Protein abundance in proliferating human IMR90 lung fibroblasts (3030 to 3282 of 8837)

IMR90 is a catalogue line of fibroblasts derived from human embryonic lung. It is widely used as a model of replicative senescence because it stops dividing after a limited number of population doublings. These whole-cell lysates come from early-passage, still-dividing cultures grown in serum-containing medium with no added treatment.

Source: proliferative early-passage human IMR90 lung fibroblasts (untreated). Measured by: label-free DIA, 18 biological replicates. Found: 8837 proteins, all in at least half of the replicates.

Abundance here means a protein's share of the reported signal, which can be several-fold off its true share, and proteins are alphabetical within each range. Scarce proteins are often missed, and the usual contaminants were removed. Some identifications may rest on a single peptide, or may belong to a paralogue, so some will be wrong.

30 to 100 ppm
gene	protein name
AAGAB	Alpha- and gamma-adaptin-binding protein p34
AARS2	Alanine--tRNA ligase, mitochondrial
ACAA1	3-ketoacyl-CoA thiolase, peroxisomal
AGL	Glycogen debranching enzyme
AGTRAP	Type-1 angiotensin II receptor-associated protein
ALDH1L2	Mitochondrial 10-formyltetrahydrofolate dehydrogenase
ALG11	GDP-Man:Man(3)GlcNAc(2)-PP-Dol alpha-1,2-mannosyltransferase
ALG2	Alpha-1,3/1,6-mannosyltransferase ALG2
ALG5	Dolichyl-phosphate beta-glucosyltransferase
ANKLE2	Ankyrin repeat and LEM domain-containing protein 2
ANKRD28	Serine/threonine-protein phosphatase 6 regulatory ankyrin repeat subunit A
APAF1	Apoptotic protease-activating factor 1
APOBEC3B	DNA dC->dU-editing enzyme APOBEC-3B
APOOL	MICOS complex subunit MIC27
APPL1	DCC-interacting protein 13-alpha
AQR	RNA helicase aquarius
ARAP1	Arf-GAP with Rho-GAP domain, ANK repeat and PH domain-containing protein 1
ARAP3	Arf-GAP with Rho-GAP domain, ANK repeat and PH domain-containing protein 3
ARF1	ADP-ribosylation factor 1
ARFIP2	Arfaptin-2
ARHGEF7	Rho guanine nucleotide exchange factor 7
ARID1A	AT-rich interactive domain-containing protein 1A
ARMC6	Armadillo repeat-containing protein 6
ATG5	Autophagy protein 5
ATG7	Ubiquitin-like modifier-activating enzyme ATG7
ATP2B1	Plasma membrane calcium-transporting ATPase 1
ATXN2	Ataxin-2
AVEN	Cell death regulator Aven
B3GAT3	Galactosylgalactosylxylosylprotein 3-beta-glucuronosyltransferase 3
B4GALT1	Beta-1,4-galactosyltransferase 1
BCAM	Basal cell adhesion molecule
BGN	Biglycan
BMS1	Ribosome biogenesis protein BMS1 homolog
C11orf98	Uncharacterized protein C11orf98
C4A	Complement C4-A
CARS2	Probable cysteine--tRNA ligase, mitochondrial
CASP6	Caspase-6
CC2D1A	Coiled-coil and C2 domain-containing protein 1A
CC2D1B	Coiled-coil and C2 domain-containing protein 1B
CD248	Endosialin
CDC16	Cell division cycle protein 16 homolog
CDK11B	Cyclin-dependent kinase 11B
CEBPZ	CCAAT/enhancer-binding protein zeta
CENPV	Centromere protein V
CIAO1	Probable cytosolic iron-sulfur protein assembly protein CIAO1
CNOT3	CCR4-NOT transcription complex subunit 3
COASY	Bifunctional coenzyme A synthase
COMMD9	COMM domain-containing protein 9
CORO1A	Coronin-1A
CRABP2	Cellular retinoic acid-binding protein 2
CTSL	Procathepsin L
DAB2IP	Disabled homolog 2-interacting protein
DCAF13	DDB1- and CUL4-associated factor 13
DCAF7	DDB1- and CUL4-associated factor 7
DDRGK1	DDRGK domain-containing protein 1
DDX41	Probable ATP-dependent RNA helicase DDX41
DDX51	ATP-dependent RNA helicase DDX51
DEF8	Differentially expressed in FDCP 8 homolog
DHX36	ATP-dependent DNA/RNA helicase DHX36
DLG5	Disks large homolog 5
DNAJC11	DnaJ homolog subfamily C member 11
DNAJC16	DnaJ homolog subfamily C member 16
DNAJC2	DnaJ homolog subfamily C member 2
DNMBP	Dynamin-binding protein
DOHH	Deoxyhypusine hydroxylase
EIF2AK4	eIF-2-alpha kinase GCN2
EIF4G3	Eukaryotic translation initiation factor 4 gamma 3
ELMO2	Engulfment and cell motility protein 2
EMC10	ER membrane protein complex subunit 10
EML2	Echinoderm microtubule-associated protein-like 2
EPB41L1	Band 4.1-like protein 1
EPS15	Epidermal growth factor receptor substrate 15
EXOC6B	Exocyst complex component 6B
FAR1	Fatty acyl-CoA reductase 1
FNDC3A	Fibronectin type-III domain-containing protein 3A
FNTA	Protein farnesyltransferase/geranylgeranyltransferase type-1 subunit alpha
FOXP1	Forkhead box protein P1
G6PC3	Glucose-6-phosphatase 3
GET4	Golgi to ER traffic protein 4 homolog
GLIPR2	Golgi-associated plant pathogenesis-related protein 1
GLYR1	Cytokine-like nuclear factor N-PAC
GNPDA2	Glucosamine-6-phosphate deaminase 2
GOLGA4	Golgin subfamily A member 4
GPRC5A	Retinoic acid-induced protein 3
GTF2A1	Transcription initiation factor IIA subunit 1
GTF3C1	General transcription factor 3C polypeptide 1
GULP1	PTB domain-containing engulfment adapter protein 1
HDHD5	Haloacid dehalogenase-like hydrolase domain-containing 5
HGH1	Protein HGH1 homolog
HNRNPLL	Heterogeneous nuclear ribonucleoprotein L-like
HOMER3	Homer protein homolog 3
HPS3	BLOC-2 complex member HPS3
IMP4	U3 small nucleolar ribonucleoprotein protein IMP4
INTS5	Integrator complex subunit 5
IRF2BP2	Interferon regulatory factor 2-binding protein 2
IVNS1ABP	Influenza virus NS1A-binding protein
JAGN1	Protein jagunal homolog 1
JAK1	Tyrosine-protein kinase JAK1
JUP	Junction plakoglobin
KDELR2	ER lumen protein-retaining receptor 2
KDSR	3-ketodihydrosphingosine reductase
KIF11	Kinesin-like protein KIF11
KIF23	Kinesin-like protein KIF23
KRAS	GTPase KRas
KRT19	Keratin, type I cytoskeletal 19
LAMTOR4	Ragulator complex protein LAMTOR4
LDAH	Lipid droplet-associated hydrolase
LEMD2	LEM domain-containing protein 2
LIPA	Lysosomal acid lipase/cholesteryl ester hydrolase
LSG1	Large subunit GTPase 1 homolog
LSM14B	Protein LSM14 homolog B
LTV1	Protein LTV1 homolog
MAPKAPK2	MAP kinase-activated protein kinase 2
MCM3AP	Germinal-center associated nuclear protein
MEST	Mesoderm-specific transcript homolog protein
METTL1	tRNA (guanine-N(7)-)-methyltransferase
MICAL3	[F-actin]-monooxygenase MICAL3
MIOS	GATOR2 complex protein MIOS
MOB2	MOB kinase activator 2
MOCS2	
MPC1	Mitochondrial pyruvate carrier 1
MPC2	Mitochondrial pyruvate carrier 2
MRPL18	Large ribosomal subunit protein uL18m
MRPL4	Large ribosomal subunit protein uL4m
MRPL41	Large ribosomal subunit protein mL41
MRPL54	Large ribosomal subunit protein mL54
MRPS15	Small ribosomal subunit protein uS15m
MYD88	Myeloid differentiation primary response protein MyD88
NAB2	NGFI-A-binding protein 2
NACA4P	Putative nascent polypeptide-associated complex subunit alpha-like protein
NACC1	Nucleus accumbens-associated protein 1
NCOA5	Nuclear receptor coactivator 5
NDFIP1	NEDD4 family-interacting protein 1
NDUFA2	NADH dehydrogenase [ubiquinone] 1 alpha subcomplex subunit 2
NDUFC2	NADH dehydrogenase [ubiquinone] 1 subunit C2
NEFM	Neurofilament medium polypeptide
NFIC	Nuclear factor 1 C-type
NFS1	Cysteine desulfurase
NIP7	60S ribosome subunit biogenesis protein NIP7 homolog
NOP10	H/ACA ribonucleoprotein complex subunit 3
NT5DC1	5'-nucleotidase domain-containing protein 1
NT5DC3	5'-nucleotidase domain-containing protein 3
NUDT4	Diphosphoinositol polyphosphate phosphohydrolase 2
NUFIP2	FMR1-interacting protein NUFIP2
NUP35	Nucleoporin NUP35
NUP85	Nuclear pore complex protein Nup85
OGFR	Opioid growth factor receptor
OS9	Protein OS-9
OSBPL1A	Oxysterol-binding protein-related protein 1
PAK1	Serine/threonine-protein kinase PAK 1
PAK4	Serine/threonine-protein kinase PAK 4
PAPOLA	Poly(A) polymerase alpha
PARN	Poly(A)-specific ribonuclease PARN
PAWR	PRKC apoptosis WT1 regulator protein
PCCB	Propionyl-CoA carboxylase beta chain, mitochondrial
PHF6	PHD finger protein 6
PHLDA1	Pleckstrin homology-like domain family A member 1
PIEZO1	Piezo-type mechanosensitive ion channel component 1
PIGU	GPI-anchor transamidase component PIGU
PLA2G4A	Cytosolic phospholipase A2
PLSCR3	Phospholipid scramblase 3
PML	Protein PML
PNPLA6	Patatin-like phospholipase domain-containing protein 6
POLA1	DNA polymerase alpha catalytic subunit
POLR1E	DNA-directed RNA polymerase I subunit RPA49
POLR2F	DNA-directed RNA polymerases I, II, and III subunit RPABC2
POSTN	Periostin
PPARD	Peroxisome proliferator-activated receptor delta
PPCS	Phosphopantothenate--cysteine ligase
PPIG	Peptidyl-prolyl cis-trans isomerase G
PPP3CB	Serine/threonine-protein phosphatase 2B catalytic subunit beta isoform
PPP3R1	Calcineurin subunit B type 1
PPWD1	Peptidylprolyl isomerase domain and WD repeat-containing protein 1
PRRC2A	Protein PRRC2A
PSME4	Proteasome activator complex subunit 4
PTDSS2	Phosphatidylserine synthase 2
PTPRF	Receptor-type tyrosine-protein phosphatase F
PTRH2	Peptidyl-tRNA hydrolase 2, mitochondrial
PUS1	Pseudouridylate synthase 1 homolog
QTRT2	Queuine tRNA-ribosyltransferase accessory subunit 2
RAB24	Ras-related protein Rab-24
RAB27A	Ras-related protein Rab-27A
RAB9A	Ras-related protein Rab-9A
RABEP1	Rab GTPase-binding effector protein 1
RABGEF1	Rab5 GDP/GTP exchange factor
RB1CC1	RB1-inducible coiled-coil protein 1
RBM10	
RBM28	RNA-binding protein 28
RBM33	RNA-binding protein 33
RHOC	Rho-related GTP-binding protein RhoC
RHOT1	Mitochondrial Rho GTPase 1
RHOT2	Mitochondrial Rho GTPase 2
RIPOR1	Rho family-interacting cell polarization regulator 1
ROBO1	Roundabout homolog 1
ROCK1	Rho-associated protein kinase 1
RPP40	Ribonuclease P protein subunit p40
RSRC2	Arginine/serine-rich coiled-coil protein 2
RUFY1	RUN and FYVE domain-containing protein 1
S100A8	Protein S100-A8
SCD	Stearoyl-CoA desaturase
SDHC	Succinate dehydrogenase cytochrome b560 subunit, mitochondrial
SEH1L	Nucleoporin SEH1
SEL1L	Protein sel-1 homolog 1
SIPA1L1	Signal-induced proliferation-associated 1-like protein 1
SLC25A10	Mitochondrial dicarboxylate carrier
SLC25A17	Peroxisomal membrane protein PMP34
SLC38A1	Sodium-coupled neutral amino acid symporter 1
SLC44A1	Choline transporter-like protein 1
SLC44A2	Choline transporter-like protein 2
SLC4A4	Electrogenic sodium bicarbonate cotransporter 1
SLFN11	Schlafen family member 11
SLTM	SAFB-like transcription modulator
SMAD2	Mothers against decapentaplegic homolog 2
SMTN	Smoothelin
SMYD5	Protein-lysine N-trimethyltransferase SMYD5
SP100	Nuclear autoantigen Sp-100
SPATA5	
SPIN1	Spindlin-1
SPNS1	Protein spinster homolog 1
SREK1	Splicing regulatory glutamine/lysine-rich protein 1
SRGAP1	SLIT-ROBO Rho GTPase-activating protein 1
ST3GAL6	Type 2 lactosamine alpha-2,3-sialyltransferase
STAG2	Cohesin subunit SA-2
STK38	Serine/threonine-protein kinase 38
STRN	Striatin
STX5	Syntaxin-5
SYNJ1	Synaptojanin-1
TANGO6	Transport and Golgi organization protein 6 homolog
TAPBP	Tapasin
TBC1D13	TBC1 domain family member 13
THOC1	THO complex subunit 1
TLE1	Transducin-like enhancer protein 1
TMBIM1	Protein lifeguard 3
TMEM200A	Transmembrane protein 200A
TMEM205	Transmembrane protein 205
TMEM87B	Transmembrane protein 87B
TNPO2	Transportin-2
TOR1A	Torsin-1A
TRIM16	Tripartite motif-containing protein 16
TRMT1	tRNA (guanine(26)-N(2))-dimethyltransferase
TSKU	Tsukushi
TSPAN4	Tetraspanin-4
TSSC4	U5 small nuclear ribonucleoprotein TSSC4
TTC27	Tetratricopeptide repeat protein 27
UBE2G2	Ubiquitin-conjugating enzyme E2 G2
UBE4A	Ubiquitin conjugation factor E4 A
USP8	Ubiquitin carboxyl-terminal hydrolase 8
VAC14	Protein VAC14 homolog
VKORC1	Vitamin K epoxide reductase complex subunit 1
VPS25	Vacuolar protein-sorting-associated protein 25
VPS8	Vacuolar protein sorting-associated protein 8 homolog
YARS2	Tyrosine--tRNA ligase, mitochondrial
ZDHHC17	Palmitoyltransferase ZDHHC17